# TXN2, Thioredoxin 2 in Macaca fascicularis

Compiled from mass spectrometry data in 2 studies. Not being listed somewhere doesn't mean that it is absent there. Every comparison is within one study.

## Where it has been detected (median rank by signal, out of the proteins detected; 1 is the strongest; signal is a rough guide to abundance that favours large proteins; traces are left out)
  cerebral cortex  rank 2000 of 5300 (1 study)
  spinal cord  rank 2300 of 5200 (1 study)

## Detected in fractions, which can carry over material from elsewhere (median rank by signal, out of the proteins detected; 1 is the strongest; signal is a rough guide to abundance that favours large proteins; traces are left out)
  cerebral cortex, synaptosomes  rank 1400 of 7900 (1 study)